== btf3l4 – Transcription factor BTF3 homolog 4, Xenopus laevis ==

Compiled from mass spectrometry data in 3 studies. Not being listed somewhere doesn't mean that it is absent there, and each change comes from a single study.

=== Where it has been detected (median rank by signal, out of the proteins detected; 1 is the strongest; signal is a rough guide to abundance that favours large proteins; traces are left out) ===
• oocytes; no. 300 of 5100 (1 study)
• animal cap blastomeres; no. 450 of 740 (1 study)

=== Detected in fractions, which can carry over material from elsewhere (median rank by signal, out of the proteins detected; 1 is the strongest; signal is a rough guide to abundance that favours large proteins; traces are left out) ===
• egg extract, sucrose gradient fraction; no. 260 of 2000 (1 study)